Gemcitabine-resistant versus parental human 5637 bladder cancer cells: proteome changes

5637 is a human urinary bladder carcinoma cell line. A gemcitabine-resistant derivative was compared with the drug-sensitive parent, both grown without drug before harvest. Gemcitabine is a nucleoside analogue that inhibits ribonucleotide reductase and is built into DNA.

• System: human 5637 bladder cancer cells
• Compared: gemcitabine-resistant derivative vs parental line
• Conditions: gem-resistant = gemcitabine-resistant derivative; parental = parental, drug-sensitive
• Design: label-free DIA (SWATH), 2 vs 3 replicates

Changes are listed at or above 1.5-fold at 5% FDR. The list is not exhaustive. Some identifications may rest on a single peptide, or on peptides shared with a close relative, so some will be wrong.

Of 1797 proteins compared, 2 were higher and none lower in “gem-resistant” than in “parental”.

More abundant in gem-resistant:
{"Symbol": "SERPINB2", "Fold change": "55-fold", "Consistent replicates": "2/2", "q": 0.007}
{"Symbol": "RRM1", "Fold change": "25-fold", "Consistent replicates": "2/2", "q": 0.007}

RRM1, the ribonucleotide reductase subunit that gemcitabine targets, increases about 25-fold, in line with a known resistance mechanism. Plasminogen activator inhibitor 2 (SERPINB2) rises even more steeply. The resistant cells were kept as a separate population, so part of the difference may come from drift in culture.